Sus scrofa Pyruvate kinase (PKLR) [A0A286ZYV7]

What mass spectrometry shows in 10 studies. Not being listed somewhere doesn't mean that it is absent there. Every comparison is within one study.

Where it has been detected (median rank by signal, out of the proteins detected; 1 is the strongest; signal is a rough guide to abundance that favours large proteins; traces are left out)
* fermented sausage (Sus scrofa with Lactococcus lactis) [rank 140 of 1900 (1 study)]
* liver [rank 260 of 3700 (2 studies, 180 to 350)]
* caudate nucleus [rank 360 of 5100 (1 study)]
* cerebral cortex [rank 720 of 4600 (1 study)]
* IPEC-J2 cells [rank 980 of 2000 (1 study)]
* IPEC-J2 cells (Sus scrofa with Salmonella enterica) [rank 1000 of 2100 (1 study)]
* kidney [rank 1300 of 3300 (1 study)]
* lung [rank 4000 of 6100 (1 study)]

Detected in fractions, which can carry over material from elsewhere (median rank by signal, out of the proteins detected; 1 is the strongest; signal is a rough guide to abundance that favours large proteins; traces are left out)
* liver, cytosol [rank 130 of 1300 (1 study)]
* liver, microsomes [rank 300 of 1600 (1 study)]

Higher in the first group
* longissimus dorsi muscle of large-body Lijiang pigs; 6 months vs 0 months old, large-body Lijiang pigs: 2.9x (n=3)
* longissimus dorsi muscle of small-body Lijiang pigs; 6 months vs 0 months old, small-body Lijiang pigs: 2.4x (n=3)